## SUMO-conjugating enzyme UBC9 (UBE2I), Gallus gallus

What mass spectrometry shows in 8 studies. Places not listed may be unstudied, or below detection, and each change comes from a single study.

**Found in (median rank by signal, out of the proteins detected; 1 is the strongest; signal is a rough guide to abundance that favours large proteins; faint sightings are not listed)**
  midbrain [#340 of 5800 (1 study)]
  brain [#840 of 6300 (1 study)]
  DF-1 cells (Gallus gallus with Infectious bursal disease virus) [#640 of 2900 (1 study)]
  DT40 cells [#1000 of 5100 (2 studies, 840 to 1300)]
  DF-1 cells [#810 of 2800 (1 study)]
  liver [#1300 of 5300 (1 study)]
  bursa of Fabricius (Gallus gallus with Reticuloendotheliosis virus) [#1800 of 5600 (1 study)]

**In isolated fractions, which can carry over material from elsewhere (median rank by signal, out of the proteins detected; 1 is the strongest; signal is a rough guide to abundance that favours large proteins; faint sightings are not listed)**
  DT40 cells, chromatin [#180 of 4200 (1 study)]

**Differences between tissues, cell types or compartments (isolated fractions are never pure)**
  Gallus gallus embryo cells; migrasomes (collagen) vs cell body: 1.8× lower (n=3)
  Gallus gallus embryo cells; migrasomes (trypsin) vs cell body: 2× lower (n=2)